## pth (Peptidyl-tRNA hydrolase), Pseudomonas aeruginosa [Q9HVC3]

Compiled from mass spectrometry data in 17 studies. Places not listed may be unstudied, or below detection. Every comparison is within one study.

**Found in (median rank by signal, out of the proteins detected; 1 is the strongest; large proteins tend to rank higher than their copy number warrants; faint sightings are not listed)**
- cultured cells — #1300 of 2800 (14 studies, middle half 1200 to 1700)
- cultured cells (Pseudomonas aeruginosa with Pseudomonas phage WCHPA-P1) — #1600 of 3400 (1 study)
- cultured cells (Pseudomonas aeruginosa with Pseudomonas phage phiKZ) — #2300 of 3300 (1 study)

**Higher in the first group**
- oxaborole-resistant mutant 5 vs wild type, in Pseudomonas aeruginosa cultured in LB medium to early stationary phase: 2× (n=4)
- oxaborole-resistant mutant 7 vs wild type, in Pseudomonas aeruginosa cultured in LB medium to early stationary phase: 2.1× (n=4)
- oxaborole-resistant mutant 10 vs wild type, in Pseudomonas aeruginosa cultured in LB medium to early stationary phase: 1.9× (n=4)
- oxaborole-resistant mutant 11 vs wild type, in Pseudomonas aeruginosa cultured in LB medium to early stationary phase: 3.4× (n=4)
- nutrient-replete growth vs 48 h nitrogen starvation, in Pseudomonas aeruginosa UCBPP-PA14 cells in MOPS minimal medium: 1.8× (n=4)
- 3 h vs 1 h of growth, in Pseudomonas aeruginosa PA14 liquid cultures: 1.5× (n=4)

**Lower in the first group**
- carbenicillin (4 h) vs untreated 4 h control, in Pseudomonas aeruginosa clinical isolate LESB58 grown in cation-adjusted Mueller-Hinton broth: 2.4× (n=4)
- 6 h vs 1 h of growth, in Pseudomonas aeruginosa PA14 liquid cultures: 1.6× (n=4)
- 10 h vs 1 h of growth, in Pseudomonas aeruginosa PA14 liquid cultures: 2.1× (n=4)